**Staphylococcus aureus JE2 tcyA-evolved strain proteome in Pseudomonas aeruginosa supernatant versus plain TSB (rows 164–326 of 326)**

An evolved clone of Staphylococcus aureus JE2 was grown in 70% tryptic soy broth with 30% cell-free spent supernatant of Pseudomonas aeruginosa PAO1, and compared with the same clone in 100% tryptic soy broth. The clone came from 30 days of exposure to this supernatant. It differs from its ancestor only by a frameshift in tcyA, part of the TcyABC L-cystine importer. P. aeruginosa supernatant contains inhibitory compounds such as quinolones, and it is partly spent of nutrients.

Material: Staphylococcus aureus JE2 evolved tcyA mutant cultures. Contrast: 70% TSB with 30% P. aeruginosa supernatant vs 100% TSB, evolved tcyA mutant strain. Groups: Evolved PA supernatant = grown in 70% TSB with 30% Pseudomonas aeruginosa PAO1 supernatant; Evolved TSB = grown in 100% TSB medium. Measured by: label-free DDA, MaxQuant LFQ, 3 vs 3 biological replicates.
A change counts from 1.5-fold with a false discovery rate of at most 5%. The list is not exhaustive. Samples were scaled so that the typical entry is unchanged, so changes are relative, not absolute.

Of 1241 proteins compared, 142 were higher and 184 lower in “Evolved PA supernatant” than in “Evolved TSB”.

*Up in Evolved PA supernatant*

| id | name | fold | replicates agreeing |
| --- | --- | --- | --- |
| lcl_CP020619.1_prot_ARG46393.1_1971 | protoporphyrinogen oxidase | 2.1× | 3/3 |
| lcl_CP020619.1_prot_ARG46895.1_2508 | ribose-5-phosphate isomerase | 2.1× | 3/3 |
| lcl_CP020619.1_prot_ARG47278.1_2919 | arylamine N-acetyltransferase | 2.1× | 3/3 |
| lcl_CP020619.1_prot_ARG46770.1_2374 | acetolactate synthase | 2.1× | 3/3 |
| lcl_CP020619.1_prot_ARG45147.1_662 | alpha/beta hydrolase | 2.1× | 3/3 |
| lcl_CP020619.1_prot_ARG46759.1_2362 | NAD-dependent protein deacylase | 2.1× | 3/3 |
| lcl_CP020619.1_prot_ARG45390.1_917 | aminotransferase | 2.1× | 3/3 |
| lcl_CP020619.1_prot_ARG45608.1_1142 | DNA-binding protein | 2× | 2/2 |
| lcl_CP020619.1_prot_ARG46443.1_2025 | acyl-CoA thioesterase | 2× | 3/3 |
| lcl_CP020619.1_prot_ARG45114.1_618 | heme-binding protein | 2× | 3/3 |
| lcl_CP020619.1_prot_ARG46139.1_1699 | 30S ribosomal protein S21 | 2× | 3/3 |
| lcl_CP020619.1_prot_ARG45503.1_1033 | lipoate--protein ligase | 2× | 3/3 |
| lcl_CP020619.1_prot_ARG46704.1_2303 | hypothetical protein | 1.9× | 3/3 |
| lcl_CP020619.1_prot_ARG44811.1_302 | hypothetical protein | 1.9× | 3/3 |
| lcl_CP020619.1_prot_ARG46595.1_2187 | hydrolase in agr operon | 1.9× | 3/3 |
| lcl_CP020619.1_prot_ARG47005.1_2624 | hypothetical protein | 1.9× | 3/3 |
| lcl_CP020619.1_prot_ARG46740.1_2341 | ABC transporter substrate-binding protein | 1.9× | 3/3 |
| lcl_CP020619.1_prot_ARG45821.1_1365 | hypothetical protein | 1.9× | 3/3 |
| lcl_CP020619.1_prot_ARG45606.1_1140 | phosphopantetheine adenylyltransferase | 1.9× | 3/3 |
| lcl_CP020619.1_prot_ARG46855.1_2465 | hypothetical protein | 1.9× | 3/3 |
| lcl_CP020619.1_prot_ARG45391.1_918 | iron-sulfur cluster assembly scaffold protein NifU | 1.9× | 3/3 |
| lcl_CP020619.1_prot_ARG44878.1_371 | LLM class flavin-dependent oxidoreductase | 1.8× | 3/3 |
| lcl_CP020619.1_prot_ARG45980.1_1533 | hypothetical protein | 1.8× | 3/3 |
| lcl_CP020619.1_prot_ARG47111.1_2742 | pyruvate oxidase | 1.8× | 3/3 |
| lcl_CP020619.1_prot_ARG45433.1_961 | NADH-dependent flavin oxidoreductase | 1.8× | 3/3 |
| lcl_CP020619.1_prot_ARG45356.1_880 | nitroreductase | 1.8× | 3/3 |
| lcl_CP020619.1_prot_ARG46767.1_2371 | hydrolase | 1.8× | 3/3 |
| lcl_CP020619.1_prot_ARG46753.1_2355 | 6-phospho-beta-galactosidase | 1.8× | 3/3 |
| lcl_CP020619.1_prot_ARG44752.1_236 | DNA-binding response regulator | 1.8× | 3/3 |
| lcl_CP020619.1_prot_ARG45663.1_1200 | bacillithiol biosynthesis cysteine-adding enzyme BshC | 1.7× | 3/3 |
| lcl_CP020619.1_prot_ARG44854.1_346 | N-acetylneuraminate lyase | 1.7× | 3/3 |
| lcl_CP020619.1_prot_ARG45824.1_1369 | threonine synthase | 1.7× | 3/3 |
| lcl_CP020619.1_prot_ARG46481.1_2066 | NAD(+) synthetase | 1.7× | 3/3 |
| lcl_CP020619.1_prot_ARG47064.1_2688 | phosphoglucomutase | 1.7× | 3/3 |
| lcl_CP020619.1_prot_ARG44676.1_153 | phosphopentomutase | 1.7× | 3/3 |
| lcl_CP020619.1_prot_ARG46446.1_2029 | hypothetical protein | 1.7× | 3/3 |
| lcl_CP020619.1_prot_ARG46897.1_2510 | galactose mutarotase | 1.7× | 3/3 |
| lcl_CP020619.1_prot_ARG45626.1_1161 | DNA polymerase/3-5 exonuclease PolX | 1.7× | 3/3 |
| lcl_CP020619.1_prot_ARG47013.1_2632 | epimerase | 1.7× | 3/3 |
| lcl_CP020619.1_prot_ARG45049.1_551 | ATP-dependent Clp protease ATP-binding subunit ClpC | 1.6× | 3/3 |
| lcl_CP020619.1_prot_ARG45389.1_916 | Fe-S cluster assembly protein SufD | 1.6× | 3/3 |
| lcl_CP020619.1_prot_ARG45388.1_915 | ABC transporter ATP-binding protein | 1.6× | 3/3 |
| lcl_CP020619.1_prot_ARG46688.1_2287 | fructose-bisphosphate aldolase | 1.6× | 3/3 |
| lcl_CP020619.1_prot_ARG47216.1_2853 | arginine deiminase | 1.6× | 3/3 |
| lcl_CP020619.1_prot_ARG45785.1_1328 | aerobic glycerol-3-phosphate dehydrogenase | 1.6× | 3/3 |
| lcl_CP020619.1_prot_ARG46805.1_2411 | 30S ribosomal protein S19 | 1.6× | 3/3 |
| lcl_CP020619.1_prot_ARG46220.1_1783 | DNA-3-methyladenine glycosylase I | 1.6× | 3/3 |
| lcl_CP020619.1_prot_ARG46716.1_2315 | HAD family hydrolase | 1.6× | 3/3 |
| lcl_CP020619.1_prot_ARG45173.1_688 | phosphonate ABC transporter ATP-binding protein | 1.6× | 3/3 |
| lcl_CP020619.1_prot_ARG46833.1_2442 | molybdopterin molybdenumtransferase | 1.6× | 3/3 |
| lcl_CP020619.1_prot_ARG46666.1_2264 | ATP synthase subunit beta | 1.6× | 3/3 |
| lcl_CP020619.1_prot_ARG45480.1_1010 | adenylate cyclase | 1.6× | 3/3 |
| lcl_CP020619.1_prot_ARG47160.1_2796 | fructosamine kinase | 1.6× | 3/3 |
| lcl_CP020619.1_prot_ARG46661.1_2259 | beta-hydroxyacyl-ACP dehydratase | 1.6× | 3/3 |
| lcl_CP020619.1_prot_ARG45561.1_1095 | DUF697 domain-containing protein | 1.6× | 3/3 |
| lcl_CP020619.1_prot_ARG46439.1_2021 | monofunctional glycosyltransferase | 1.6× | 3/3 |
| lcl_CP020619.1_prot_ARG46918.1_2532 | transcriptional regulator | 1.6× | 3/3 |
| lcl_CP020619.1_prot_ARG45839.1_1384 | transketolase | 1.6× | 3/3 |
| lcl_CP020619.1_prot_ARG46455.1_2040 | glutamine amidotransferase | 1.6× | 3/3 |
| lcl_CP020619.1_prot_ARG47172.1_2809 | L-lactate dehydrogenase | 1.6× | 3/3 |
| lcl_CP020619.1_prot_ARG46076.1_1634 | phosphogluconate dehydrogenase (NADP(+)-dependent, decarboxylating) | 1.6× | 3/3 |
| lcl_CP020619.1_prot_ARG45284.1_802 | iron ABC transporter substrate-binding protein | 1.6× | 3/3 |
| lcl_CP020619.1_prot_ARG45034.1_535 | hypoxanthine-guanine phosphoribosyltransferase | 1.5× | 3/3 |
| lcl_CP020619.1_prot_ARG46077.1_1635 | hypothetical protein | 1.5× | 3/3 |
| lcl_CP020619.1_prot_ARG45572.1_1106 | peptide deformylase | 1.5× | 3/3 |
| lcl_CP020619.1_prot_ARG44999.1_500 | YbaB/EbfC family nucleoid-associated protein | 1.5× | 3/3 |
| lcl_CP020619.1_prot_ARG46301.1_1868 | UDP-N-acetylmuramate--L-alanine ligase | 1.5× | 3/3 |
| lcl_CP020619.1_prot_ARG45062.1_565 | 50S ribosomal protein L11 | 1.5× | 3/3 |
| lcl_CP020619.1_prot_ARG45483.1_1013 | NAD(+) kinase | 1.5× | 3/3 |
| lcl_CP020619.1_prot_ARG44726.1_209 | PTS glucose EIICBA component | 1.5× | 3/3 |

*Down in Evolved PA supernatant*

| id | protein name | fold | replicates agreeing |
| --- | --- | --- | --- |
| lcl_CP020619.1_prot_ARG44688.1_168 | bifunctional acetaldehyde-CoA/alcohol dehydrogenase | 2.9× | 3/3 |
| lcl_CP020619.1_prot_ARG45633.1_1168 | succinate dehydrogenase iron-sulfur subunit | 2.7× | 3/3 |
| lcl_CP020619.1_prot_ARG45547.1_1080 | phosphoribosylformylglycinamidine synthase subunit PurQ | 2.7× | 3/3 |
| lcl_CP020619.1_prot_ARG44724.1_207 | indolepyruvate decarboxylase | 2.7× | 3/3 |
| lcl_CP020619.1_prot_ARG45573.1_1107 | hypothetical protein | 2.6× | 3/3 |
| lcl_CP020619.1_prot_ARG45153.1_668 | hypothetical protein | 2.6× | 3/3 |
| lcl_CP020619.1_prot_ARG46869.1_2480 | formate dehydrogenase subunit alpha | 2.6× | 3/3 |
| lcl_CP020619.1_prot_ARG46194.1_1756 | cell wall amidase | 2.6× | 3/3 |
| lcl_CP020619.1_prot_ARG45913.1_1462 | 2-oxoglutarate dehydrogenase E1 component | 2.6× | 3/3 |
| lcl_CP020619.1_prot_ARG46457.1_2042 | non-heme ferritin | 2.6× | 3/3 |
| lcl_CP020619.1_prot_ARG44965.1_466 | hypothetical protein | 2.6× | 2/2 |
| lcl_CP020619.1_prot_ARG44550.1_10 | serine--tRNA ligase | 2.6× | 3/3 |
| lcl_CP020619.1_prot_ARG46889.1_2502 | imidazolonepropionase | 2.5× | 3/3 |
| lcl_CP020619.1_prot_ARG45536.1_1067 | protein FmtA | 2.5× | 3/3 |
| lcl_CP020619.1_prot_ARG45662.1_1199 | GNAT family N-acetyltransferase | 2.5× | 3/3 |
| lcl_CP020619.1_prot_ARG46752.1_2354 | alpha/beta hydrolase | 2.5× | 3/3 |
| lcl_CP020619.1_prot_ARG45912.1_1461 | dihydrolipoyllysine-residue succinyltransferase component of 2-oxoglutarate dehydrogenase complex | 2.5× | 3/3 |
| lcl_CP020619.1_prot_ARG45247.1_763 | two-component sensor histidine kinase | 2.4× | 3/3 |
| lcl_CP020619.1_prot_ARG46868.1_2479 | hypothetical protein | 2.4× | 3/3 |
| lcl_CP020619.1_prot_ARG46280.1_1847 | aminotransferase class V | 2.3× | 3/3 |
| lcl_CP020619.1_prot_ARG46844.1_2453 | ferrichrome ABC transporter substrate-binding protein | 2.3× | 3/3 |
| lcl_CP020619.1_prot_ARG45658.1_1195 | DNA-binding protein | 2.2× | 3/3 |
| lcl_CP020619.1_prot_ARG44650.1_127 | iron ABC transporter substrate-binding protein | 2.2× | 3/3 |
| lcl_CP020619.1_prot_ARG45847.1_1393 | aconitate hydratase | 2.2× | 3/3 |
| lcl_CP020619.1_prot_ARG46890.1_2503 | urocanate hydratase | 2.2× | 3/3 |
| lcl_CP020619.1_prot_ARG46820.1_2427 | multidrug transporter | 2.2× | 3/3 |
| lcl_CP020619.1_prot_ARG44728.1_212 | permease | 2.2× | 3/3 |
| lcl_CP020619.1_prot_ARG44559.1_19 | adenylosuccinate synthetase | 2.2× | 3/3 |
| lcl_CP020619.1_prot_ARG47131.1_2764 | copper-exporting P-type ATPase A | 2.2× | 2/2 |
| lcl_CP020619.1_prot_ARG45384.1_911 | CAAX protease | 2.2× | 3/3 |
| lcl_CP020619.1_prot_ARG45674.1_1213 | YggT family protein | 2.1× | 3/3 |
| lcl_CP020619.1_prot_ARG45546.1_1079 | phosphoribosylformylglycinamidine synthase | 2.1× | 3/3 |
| lcl_CP020619.1_prot_ARG46574.1_2162 | ATP-dependent helicase | 2.1× | 3/3 |
| lcl_CP020619.1_prot_ARG45544.1_1077 | 5-(carboxyamino)imidazole ribonucleotide synthase | 2.1× | 3/3 |
| lcl_CP020619.1_prot_ARG47140.1_2774 | O-acetyltransferase OatA | 2.1× | 3/3 |
| lcl_CP020619.1_prot_ARG45498.1_1028 | serine protease | 2.1× | 3/3 |
| lcl_CP020619.1_prot_ARG45548.1_1081 | phosphoribosylformylglycinamidine synthase subunit PurL | 2× | 3/3 |
| lcl_CP020619.1_prot_ARG47049.1_2670 | carboxymuconolactone decarboxylase family protein | 2× | 3/3 |
| lcl_CP020619.1_prot_ARG46292.1_1859 | acetate--CoA ligase | 2× | 3/3 |
| lcl_CP020619.1_prot_ARG46051.1_1609 |  | 2× | 3/3 |
| lcl_CP020619.1_prot_ARG47018.1_2637 | amino acid transporter | 2× | 3/3 |
| lcl_CP020619.1_prot_ARG45077.1_581 | UDP-glucose 4-epimerase | 2× | 3/3 |
| lcl_CP020619.1_prot_ARG46676.1_2274 | serine hydroxymethyltransferase | 2× | 3/3 |
| lcl_CP020619.1_prot_ARG45632.1_1167 | succinate dehydrogenase flavoprotein subunit | 2× | 3/3 |
| lcl_CP020619.1_prot_ARG46297.1_1864 | bifunctional 3-deoxy-7-phosphoheptulonate synthase/chorismate mutase | 1.9× | 3/3 |
| lcl_CP020619.1_prot_ARG44981.1_482 | methionine import ATP-binding protein MetN 1 | 1.9× | 2/2 |
| lcl_CP020619.1_prot_ARG46004.1_1558 | phage tail tape measure protein | 1.9× | 3/3 |
| lcl_CP020619.1_prot_ARG47086.1_2715 | lantibiotic ABC transporter ATP-binding protein | 1.9× | 3/3 |
| lcl_CP020619.1_prot_ARG45549.1_1082 | amidophosphoribosyltransferase | 1.9× | 3/3 |
| lcl_CP020619.1_prot_ARG45545.1_1078 | phosphoribosylaminoimidazolesuccinocarboxamide synthase | 1.9× | 3/3 |
| lcl_CP020619.1_prot_ARG44859.1_351 | lipase | 1.9× | 3/3 |
| lcl_CP020619.1_prot_ARG45893.1_1441 | aspartate-semialdehyde dehydrogenase | 1.9× | 3/3 |
| lcl_CP020619.1_prot_ARG46414.1_1994 | class II fumarate hydratase | 1.9× | 3/3 |
| lcl_CP020619.1_prot_ARG47099.1_2729 | class A sortase SrtA | 1.8× | 3/3 |
| lcl_CP020619.1_prot_ARG47079.1_2706 | GTP pyrophosphokinase | 1.8× | 3/3 |
| lcl_CP020619.1_prot_ARG45244.1_760 | transporter associated domain protein | 1.8× | 3/3 |
| lcl_CP020619.1_prot_ARG45466.1_995 | peptide ABC transporter ATP-binding protein | 1.8× | 3/3 |
| lcl_CP020619.1_prot_ARG46946.1_2563 | transcriptional regulator | 1.8× | 3/3 |
| lcl_CP020619.1_prot_ARG47224.1_2862 | phage infection protein | 1.8× | 3/3 |
| lcl_CP020619.1_prot_ARG46724.1_2324 | hypothetical protein | 1.8× | 3/3 |
| lcl_CP020619.1_prot_ARG44799.1_289 | ribokinase | 1.8× | 3/3 |
| lcl_CP020619.1_prot_ARG46115.1_1673 | rhomboid family intramembrane serine protease | 1.8× | 2/2 |
| lcl_CP020619.1_prot_ARG46875.1_2487 | MurR/RpiR family transcriptional regulator | 1.8× | 3/3 |
| lcl_CP020619.1_prot_ARG46599.1_2192 | DNA-binding response regulator | 1.8× | 3/3 |
| lcl_CP020619.1_prot_ARG45098.1_602 | haloacid dehalogenase | 1.7× | 3/3 |
| lcl_CP020619.1_prot_ARG47369.1_2165 | toxin MazF | 1.7× | 3/3 |
| lcl_CP020619.1_prot_ARG45583.1_1117 | spermidine/putrescine ABC transporter substrate-binding protein | 1.7× | 2/2 |
| lcl_CP020619.1_prot_ARG46642.1_2239 | DEAD/DEAH box family ATP-dependent RNA helicase | 1.7× | 3/3 |
| lcl_CP020619.1_prot_ARG45766.1_1309 | hypothetical protein | 1.7× | 3/3 |
| lcl_CP020619.1_prot_ARG46286.1_1853 | serine protease | 1.7× | 3/3 |
| lcl_CP020619.1_prot_ARG47370.1_2191 | ATP-binding protein | 1.7× | 2/2 |
| lcl_CP020619.1_prot_ARG45771.1_1314 | ribonuclease Y | 1.7× | 3/3 |
| lcl_CP020619.1_prot_ARG45308.1_827 | excinuclease ABC subunit B | 1.6× | 3/3 |
| lcl_CP020619.1_prot_ARG46615.1_2212 | ketol-acid reductoisomerase | 1.6× | 3/3 |
| lcl_CP020619.1_prot_ARG46475.1_2060 | adenylosuccinate lyase | 1.6× | 3/3 |
| lcl_CP020619.1_prot_ARG45364.1_889 | methionine import ATP-binding protein MetN 2 | 1.6× | 3/3 |
| lcl_CP020619.1_prot_ARG46851.1_2461 | urease accessory protein UreG | 1.6× | 3/3 |
| lcl_CP020619.1_prot_ARG45770.1_1313 | DNA recombination/repair protein RecA | 1.6× | 3/3 |
| lcl_CP020619.1_prot_ARG45551.1_1084 | phosphoribosylglycinamide formyltransferase | 1.6× | 3/3 |
| lcl_CP020619.1_prot_ARG47337.1_1076 | 5-(carboxyamino)imidazole ribonucleotide mutase | 1.6× | 3/3 |
| lcl_CP020619.1_prot_ARG45540.1_1071 | quinol oxidase subunit 2 | 1.6× | 3/3 |
| lcl_CP020619.1_prot_ARG45366.1_891 | methionine ABC transporter substrate-binding protein | 1.6× | 3/3 |
| lcl_CP020619.1_prot_ARG46695.1_2294 | ATP-grasp domain-containing protein | 1.5× | 3/3 |
| lcl_CP020619.1_prot_ARG46251.1_1816 | isocitrate dehydrogenase (NADP(+)) | 1.5× | 3/3 |
| lcl_CP020619.1_prot_ARG45730.1_1270 | succinyl-CoA ligase subunit alpha | 1.5× | 3/3 |
| lcl_CP020619.1_prot_ARG46307.1_1874 | peptidase | 1.5× | 3/3 |
| lcl_CP020619.1_prot_ARG46189.1_1751 | recombinase RarA | 1.5× | 3/3 |
| lcl_CP020619.1_prot_ARG44604.1_73 | lysophospholipase | 1.5× | 3/3 |
| lcl_CP020619.1_prot_ARG45434.1_962 | Ornithine aminotransferase 2 | 1.5× | 3/3 |
| lcl_CP020619.1_prot_ARG45833.1_1378 | guanosine monophosphate reductase | 1.5× | 3/3 |
| ureE | urease accessory protein UreE | 1.5× | 3/3 |
| lcl_CP020619.1_prot_ARG46056.1_1614 | two-component sensor histidine kinase | 1.5× | 3/3 |
| lcl_CP020619.1_prot_ARG46681.1_2279 | peptide chain release factor 1 | 1.5× | 3/3 |